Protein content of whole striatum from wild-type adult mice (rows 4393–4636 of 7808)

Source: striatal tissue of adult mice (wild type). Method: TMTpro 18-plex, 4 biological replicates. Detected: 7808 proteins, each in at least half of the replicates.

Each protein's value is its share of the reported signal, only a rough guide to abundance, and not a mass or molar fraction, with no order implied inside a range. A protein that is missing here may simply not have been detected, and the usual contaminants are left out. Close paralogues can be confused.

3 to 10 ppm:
2900026A02Rik (RIKEN cDNA 2900026A02 gene) [A0A1D5RLN6]; Aamp (Angio-associated migratory protein) [J3QN89]; Abhd17a (Alpha/beta hydrolase domain-containing protein 17A) [Q99JW1]; Adgrv1 (Adhesion G-protein coupled receptor V1) [Q8VHN7]; Agtpbp1 (Cytosolic carboxypeptidase 1) [Q641K1]; Aig1 (Androgen-induced gene 1 protein) [Q9D8B1]; Akap10 (A-kinase anchor protein 10, mitochondrial) [O88845]; Aldh3a1 (Aldehyde dehydrogenase, dimeric NADP-preferring) [P47739]; Amt (Aminomethyltransferase, mitochondrial) [Q8CFA2]; Ankhd1 (Ankyrin repeat and KH domain-containing 1) [E9PUR0]; Ankrd28 (Serine/threonine-protein phosphatase 6 regulatory ankyrin repeat subunit A) [Q505D1]; Arsa (Arylsulfatase A) [P50428]; Aspm (Abnormal spindle-like microcephaly-associated protein homolog) [Q8CJ27]; Astn2 (Astrotactin-2) [Q80Z10]; Ate1 (Arginyl-tRNA--protein transferase 1) [Q9Z2A5]; Bcar1 (Breast cancer anti-estrogen resistance protein 1) [Q61140]; Becn1 (Beclin-1) [O88597]; Bltp2 (Bridge-like lipid transfer protein family member 2) [Q5SYL3]; C9orf72 (Guanine nucleotide exchange factor C9orf72 homolog) [Q6DFW0]; Cacng4 (Voltage-dependent calcium channel gamma-4 subunit) [Q9JJV4]; Capn1 (Calpain-1 catalytic subunit) [O35350].
Cbl (E3 ubiquitin-protein ligase CBL) [P22682]; Cbs (Cystathionine beta-synthase) [Q91WT9]; Cbx1 (Chromobox protein homolog 1) [P83917]; Ccdc43 (Coiled-coil domain-containing protein 43) [Q9CR29]; Ccdc85a (Coiled-coil domain-containing protein 85A) [E0CX32]; Cdan1 (Codanin-1) [Q8CC12]; Cdh7 (Cadherin-7) [Q8BM92]; Cep55 (Centrosomal protein of 55 kDa) [Q8BT07]; Cers6 (Ceramide synthase 6) [Q8C172]; Cetn2 (Centrin-2) [Q9R1K9]; Cfap36 (Cilia- and flagella-associated protein 36) [Q8C6E0]; Cfdp1 (Craniofacial development protein 1) [O88271]; Chgb (Secretogranin-1) [P16014]; Cip2a (Protein CIP2A) [Q8BWY9]; Clcn3 (H(+)/Cl(-) exchange transporter 3) [P51791]; Cnn1 (Calponin-1) [Q08091]; Cnn2 (Calponin-2) [Q08093]; Commd8 (COMM domain-containing protein 8) [Q9CZG3]; Cops7b (COP9 signalosome complex subunit 7b) [Q8BV13]; Cpped1 (Serine/threonine-protein phosphatase CPPED1) [Q8BFS6]; Crip1 (Cysteine-rich protein 1) [P63254].
Crtac1 (Cartilage acidic protein 1) [Q8R555]; Ctnna3 (Catenin alpha-3) [Q65CL1]; Dcc (Netrin receptor DCC) [P70211]; Dcun1d1 (DCN1-like protein 1) [Q9QZ73]; Dhx29 (ATP-dependent RNA helicase DHX29) [Q6PGC1]; Dhx30 (ATP-dependent RNA helicase DHX30) [Q99PU8]; Efnb1 (Ephrin-B1) [P52795]; Ei24 (Etoposide-induced protein 2.4) [Q61070]; Eif2b3 (Eukaryotic translation initiation factor 2B, subunit 3) [Q3UKV0]; Elfn1 (Protein ELFN1) [Q8C8T7]; Emc2 (ER membrane protein complex subunit 2) [Q9CRD2]; Ero1b (ERO1-like protein beta) [Q8R2E9]; Esrp1 (Epithelial splicing regulatory protein 1) [Q3US41]; Evi5 (Ecotropic viral integration site 5 protein) [E9PWR7]; Faim (Fas apoptotic inhibitory molecule 1) [Q9WUD8]; Fam120b (Constitutive coactivator of peroxisome proliferator-activated receptor gamma) [Q6RI63]; Fam91a1 (Protein FAM91A1) [Q3UVG3]; Fam98a (Protein FAM98A) [Q3TJZ6]; Fer (Tyrosine-protein kinase Fer) [P70451]; Fgd4 (FYVE, RhoGEF and PH domain-containing protein 4) [Q91ZT5]; Fkbp5 (Peptidyl-prolyl cis-trans isomerase FKBP5) [Q64378].
Fntb (Protein farnesyltransferase subunit beta) [Q8K2I1]; Gab1 (GRB2-associated-binding protein 1) [Q9QYY0]; Gc (Vitamin D-binding protein) [P21614]; Gm20671 (Phosphatidylserine decarboxylase) [F6TVX7]; Gnpat (Dihydroxyacetone phosphate acyltransferase) [P98192]; Golga1 (Golgin subfamily A member 1) [Q9CW79]; Golga3 (Golgin subfamily A member 3) [P55937]; Gpsm2 (G-protein-signaling modulator 2) [Q8VDU0]; Grid1 (Glutamate receptor ionotropic, delta-1) [Q61627]; Hccs (Holocytochrome c-type synthase) [P53702]; Hcn3 (Potassium/sodium hyperpolarization-activated cyclic nucleotide-gated channel 3) [O88705]; Hdac1 (Histone deacetylase 1) [O09106]; Hecw1 (E3 ubiquitin-protein ligase HECW1) [Q8K4P8]; Heph (Hephaestin) [Q9Z0Z4]; Hlcs (Biotin--protein ligase) [Q920N2]; Hook1 (Protein Hook homolog 1) [Q8BIL5]; Igbp1 (Immunoglobulin-binding protein 1) [Q61249]; Ilkap (Integrin-linked kinase-associated serine/threonine phosphatase 2C) [Q8R0F6]; Josd2 (Josephin-2) [Q9CR30]; Jph2 (Junctophilin-2) [Q9ET78]; Kcnb1 (Potassium voltage-gated channel subfamily B member 1) [Q03717].
Kcnn2 (Small conductance calcium-activated potassium channel protein 2) [P58390]; Kctd10 (BTB/POZ domain-containing adapter for CUL3-mediated RhoA degradation protein 3) [Q922M3]; Kdm5d (Lysine-specific demethylase 5D) [Q62240]; Kit (Mast/stem cell growth factor receptor Kit) [P05532]; Lamc1 (Laminin subunit gamma-1) [P02468]; Llgl2 (LLGL scribble cell polarity complex component 2) [Q3TJ91]; Lmtk3 (Serine/threonine-protein kinase LMTK3) [Q5XJV6]; Lnpep (Leucyl-cystinyl aminopeptidase) [Q8C129]; Lpcat1 (Lysophosphatidylcholine acyltransferase 1) [Q3TFD2]; Lrch2 (Leucine-rich repeat and calponin homology domain-containing protein 2) [Q3UMG5]; Lrrc8d (Volume-regulated anion channel subunit LRRC8D) [Q8BGR2]; Lsm14a (Protein LSM14 homolog A) [Q8K2F8]; Lsm7 (U6 snRNA-associated Sm-like protein LSm7) [Q9CQQ8]; Ltk (Leukocyte tyrosine kinase receptor) [P08923]; Lynx1 (Ly-6/neurotoxin-like protein 1) [P0DP60]; Maged2 (Maged2 protein) [Q9ER67]; Maip1 (m-AAA protease-interacting protein 1, mitochondrial) [Q8BHE8]; Mast2 (Microtubule-associated serine/threonine-protein kinase 2) [Q60592]; Mavs (Mitochondrial antiviral-signaling protein) [Q8VCF0]; Mboat2 (Membrane-bound glycerophospholipid O-acyltransferase 2) [Q8R3I2]; Mia2 (Melanoma inhibitory activity protein 2) [E9PY90].
Miga1 (Mitoguardin 1) [Q4QQM5]; Mios (GATOR2 complex protein MIOS) [Q8VE19]; Mri1 (Methylthioribose-1-phosphate isomerase) [Q9CQT1]; Mrpl1 (Large ribosomal subunit protein uL1m) [Q99N96]; Mrpl13 (Large ribosomal subunit protein uL13m) [Q9D1P0]; Mrpl2 (Large ribosomal subunit protein uL2m) [Q9D773]; Mrpl24 (Large ribosomal subunit protein uL24m) [Q9CQ06]; Mrpl27 (Large ribosomal subunit protein bL27m) [Q99N92]; Mrpl40 (Large ribosomal subunit protein mL40) [Q9Z2Q5]; Mrpl44 (Large ribosomal subunit protein mL44) [Q9CY73]; Mrpl9 (Large ribosomal subunit protein bL9m) [Q99N94]; mt-Co3 (Cytochrome c oxidase subunit 3) [P00416]; Mta3 (Metastasis-associated protein MTA3) [Q924K8]; Mterf2 (Transcription termination factor 2, mitochondrial) [Q8BKY8]; Mtres1 (Mitochondrial transcription rescue factor 1) [Q9CQF4]; Mvp (Major vault protein) [Q9EQK5]; Mylk2 (Myosin light chain kinase 2, skeletal/cardiac muscle) [Q8VCR8]; Naa16 (N-alpha-acetyltransferase 16, NatA auxiliary subunit) [Q9DBB4]; Nacad (NAC-alpha domain-containing protein 1) [Q5SWP3]; Nanp (N-acylneuraminate-9-phosphatase) [Q9CPT3]; Nherf2 (Na(+)/H(+) exchange regulatory cofactor NHE-RF2) [Q9JHL1].
Niban2 (Protein Niban 2) [Q8R1F1]; Nktr (NK-tumor recognition protein) [P30415]; Nlrx1 (NLR family member X1) [Q3TL44]; Noct (Nocturnin) [O35710]; Nrbp1 (Nuclear receptor-binding protein) [Q99J45]; Nsdhl (Sterol-4-alpha-carboxylate 3-dehydrogenase, decarboxylating) [Q9R1J0]; Nsun2 (RNA cytosine C(5)-methyltransferase NSUN2) [Q1HFZ0]; Ntrk1 (High affinity nerve growth factor receptor) [Q3UFB7]; Nup210 (Nuclear pore membrane glycoprotein 210) [Q9QY81]; Nup214 (Nuclear pore complex protein Nup214) [Q80U93]; Nup98 (Nuclear pore complex protein Nup98-Nup96) [Q6PFD9]; Ogfrl1 (Opioid growth factor receptor-like protein 1) [Q8VE52]; Padi1 (Protein-arginine deiminase type-1) [Q9Z185]; Paox (Peroxisomal N(1)-acetyl-spermine/spermidine oxidase) [Q8C0L6]; Parva (Alpha-parvin) [Q9EPC1]; Pcsk1n (ProSAAS) [Q9QXV0]; Pdcl3 (Phosducin-like protein 3) [Q8BVF2]; Pfkfb2 (6-phosphofructo-2-kinase) [A0A087WRG0]; Phf8 (Histone lysine demethylase PHF8) [Q80TJ7]; Phldb1 (Pleckstrin homology-like domain family B member 1) [Q6PDH0]; Phlpp1 (PH domain leucine-rich repeat-containing protein phosphatase 1) [Q8CHE4].
Pigs (GPI-anchor transamidase component PIGS) [Q6PD26]; Pik3cb (Phosphatidylinositol 4,5-bisphosphate 3-kinase catalytic subunit beta isoform) [Q8BTI9]; Pikfyve (1-phosphatidylinositol 3-phosphate 5-kinase) [Q9Z1T6]; Pip4p2 (Type 2 phosphatidylinositol 4,5-bisphosphate 4-phosphatase) [Q9CZX7]; Pir (Pirin) [Q9D711]; Pitpnm3 (Membrane-associated phosphatidylinositol transfer protein 3) [Q3UHE1]; Pnck (Calcium/calmodulin-dependent protein kinase type 1B) [Q9QYK9]; Poldip2 (Polymerase delta-interacting protein 2) [Q91VA6]; Polr2m (DNA-directed RNA polymerase II subunit GRINL1A) [A0A3B2WBC6]; Prkci (Protein kinase C iota type) [Q62074]; Prrc1 (Protein PRRC1) [Q3UPH1]; Psme3ip1 (PSME3-interacting protein) [Q91WE2]; Ptpn1 (Tyrosine-protein phosphatase non-receptor type 1) [P35821]; Ptprn (Receptor-type tyrosine-protein phosphatase-like N) [Q60673]; Pum2 (Pumilio homolog 2) [Q80U58]; Q8BSH5 (LRRcap domain-containing protein); Q9D9H8 (Mitochondrial protein C2orf69 homolog); QNG1 (Queuosine 5'-phosphate N-glycosylase/hydrolase) [G3X8U3]; Rabggtb (Geranylgeranyl transferase type-2 subunit beta) [P53612]; Rbm17 (Splicing factor 45) [Q8JZX4]; Rbm22 (Pre-mRNA-splicing factor RBM22) [Q8BHS3].
Rgs3 (Regulator of G-protein signaling 3) [Q9DC04]; Rit2 (GTP-binding protein Rit2) [P70425]; Rnf20 (E3 ubiquitin-protein ligase BRE1A) [Q5DTM8]; Rnf40 (E3 ubiquitin-protein ligase BRE1B) [Q3U319]; Rpl22l1 (Ribosomal protein eL22-like 1) [Q9D7S7]; Rps6ka6 (Ribosomal protein S6 kinase alpha-6) [B2GVN8]; RtcA (RNA 3'-terminal phosphate cyclase) [Q9D7H3]; Sart1 (U4/U6.U5 tri-snRNP-associated protein 1) [Q9Z315]; Sash1 (SAM and SH3 domain-containing protein 1) [P59808]; Scd1 (Acyl-CoA desaturase 1) [P13516]; Scfd2 (Sec1 family domain-containing protein 2) [Q8BTY8]; Scrg1 (Scrapie-responsive protein 1) [O88745]; Sec16a (Protein transport protein Sec16A) [E9QAT4]; Sema4f (Semaphorin-4F) [Q9Z123]; Sestd1 (SEC14 domain and spectrin repeat-containing protein 1) [Q80UK0]; Sf3a2 (Splicing factor 3A subunit 2) [G3UVU2]; Shisa9 (Protein shisa-9) [Q9CZN4]; Slc22a17 (Solute carrier family 22 member 17) [A0A2I3BQG7]; Slc25a19 (Mitochondrial thiamine pyrophosphate carrier) [Q9DAM5]; Slc25a36 (Solute carrier family 25 member 36) [Q922G0]; Slc7a11 (Cystine/glutamate transporter) [Q9WTR6].
Slx9 (Ribosome biogenesis protein SLX9 homolog) [P58468]; Smad3 (Mothers against decapentaplegic homolog 3) [Q8BUN5]; Smad4 (Mothers against decapentaplegic homolog 4) [P97471]; Smarcc1 (SWI/SNF complex subunit SMARCC1) [P97496]; Smdt1 (Essential MCU regulator, mitochondrial) [Q9DB10]; Smu1 (WD40 repeat-containing protein SMU1) [Q3UKJ7]; Snf8 (Vacuolar-sorting protein SNF8) [Q9CZ28]; Snrnp40 (U5 small nuclear ribonucleoprotein 40 kDa protein) [Q6PE01]; Snrpa1 (U2 small nuclear ribonucleoprotein A') [P57784]; Snx25 (Sorting nexin-25) [E9Q1K0]; Snx9 (Sorting nexin-9) [Q91VH2]; Sparc (SPARC) [P07214]; Spock1 (Testican-1) [Q62288]; Srp14 (Signal recognition particle 14 kDa protein) [P16254]; Stag1 (Cohesin subunit SA-1) [Q9D3E6]; Steep1 (STING ER exit protein) [Q8VDP2]; Stk11 (Serine/threonine-protein kinase STK11) [Q9WTK7]; Stx5 (Syntaxin-5) [Q8K1E0]; Syvn1 (E3 ubiquitin-protein ligase synoviolin) [Q9DBY1]; Tapt1 (Transmembrane anterior posterior transformation protein 1) [Q4VBD2]; Tbc1d15 (TBC1 domain family member 15) [Q9CXF4].
Tbck (TBC domain-containing protein kinase-like protein) [Q8BM85]; Tbl1xr1 (F-box-like/WD repeat-containing protein TBL1XR1) [Q8BHJ5]; Tdrd3 (Tudor domain-containing protein 3) [Q91W18]; Tet2 (Methylcytosine dioxygenase TET2) [Q4JK59]; Thyn1 (Thymocyte nuclear protein 1) [Q91YJ3]; Tmcc3 (Transmembrane and coiled-coil domain protein 3) [Q8R310]; Tmem143 (Transmembrane protein 143) [Q8VD26]; Tmem38a (Trimeric intracellular cation channel type A) [Q3TMP8]; Tmem47 (Transmembrane protein 47) [Q9JJG6]; Tmem64 (Transmembrane protein 64) [Q3U145]; Tns1 (Tensin 1) [A0A087WRU0]; Trappc14 (Trafficking protein particle complex subunit 14) [Q3UTZ3]; Trappc2 (Trafficking protein particle complex subunit 2) [Q9CQP2]; Trappc2l (Trafficking protein particle complex subunit 2-like protein) [Q9JME7]; Ttc39b (Tetratricopeptide repeat protein 39B) [Q8BYY4]; Ttll7 (Tubulin polyglutamylase TTLL7) [A4Q9F0]; Tubgcp3 (Gamma-tubulin complex component 3) [P58854]; Ubap2 (Ubiquitin-associated protein 2) [Q91VX2]; Ubr1 (E3 ubiquitin-protein ligase UBR1) [O70481]; Ubxn7 (UBX domain-containing protein 7) [Q3UGV7]; Ugt1a7 (UDP-glucuronosyltransferase 1A7) [Q6ZQM8].
Unkl (Putative E3 ubiquitin-protein ligase UNKL) [Q5FWH2]; Upf2 (Regulator of nonsense transcripts 2) [A2AT37]; Upf3b (UPF3 regulator of nonsense transcripts homolog B (yeast)) [Q3ULL6]; Usp46 (Ubiquitin carboxyl-terminal hydrolase 46) [P62069]; Usp8 (Ubiquitin carboxyl-terminal hydrolase 8) [Q80U87]; Vps13d (Vacuolar protein sorting 13D) [B1ART2]; Vps37b (Vacuolar protein sorting-associated protein 37B) [Q8R0J7]; Wipi1 (WD repeat domain phosphoinositide-interacting protein 1) [Q8R3E3]; Xdh (Xanthine dehydrogenase/oxidase) [Q00519]; Zdhhc17 (Palmitoyltransferase ZDHHC17) [Q80TN5]; Zmym4 (Zinc finger MYM-type protein 4) [A2A791]; Znf326 (DBIRD complex subunit ZNF326) [O88291]; Zyg11b (Protein zyg-11 homolog B) [Q3UFS0].